Candida albicans DBP5 – ATP-dependent RNA helicase DBP5

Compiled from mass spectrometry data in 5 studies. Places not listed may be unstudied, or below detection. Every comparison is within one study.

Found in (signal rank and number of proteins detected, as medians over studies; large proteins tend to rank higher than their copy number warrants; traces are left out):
cultured cells	#440 of 3600 (3 studies, 260 to 540)
bone marrow-derived macrophages (Mus musculus with Candida albicans)	#1500 of 9300 (1 study)

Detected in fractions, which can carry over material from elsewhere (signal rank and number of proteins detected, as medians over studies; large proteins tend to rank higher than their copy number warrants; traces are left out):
cultured cells, mitochondria	#310 of 2000 (1 study)